**s100a10b, Protein S100 in Danio rerio**

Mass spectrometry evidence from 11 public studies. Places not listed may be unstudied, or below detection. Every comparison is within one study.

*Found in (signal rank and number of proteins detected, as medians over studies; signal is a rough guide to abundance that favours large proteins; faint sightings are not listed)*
• atrium  rank 250 of 5300 (1 study)
• eye  rank 180 of 2700 (1 study)
• ventricle  rank 320 of 5000 (1 study)
• heart atrium  rank 160 of 830 (1 study)
• larval trunk  rank 460 of 5700 (1 study)
• testis  rank 290 of 1100 (1 study)
• sperm  rank 760 of 4700 (1 study)
• heart  rank 430 of 1200 (1 study)
• embryo  rank 330 of 480 (1 study)
• PAC2 cells  rank 1400 of 6400 (1 study)
• liver  rank 1700 of 5200 (1 study)

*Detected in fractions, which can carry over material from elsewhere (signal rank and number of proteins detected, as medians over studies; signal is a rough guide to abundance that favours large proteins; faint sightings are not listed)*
• lens, cortex  rank 70 of 1600 (1 study)
• lens, nucleus  rank 95 of 1500 (1 study)

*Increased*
• zebrafish PAC2 embryonic cell line cultured cells; day 28 (late stationary phase) vs day 4 (early exponential phase): 3.2x (n=3)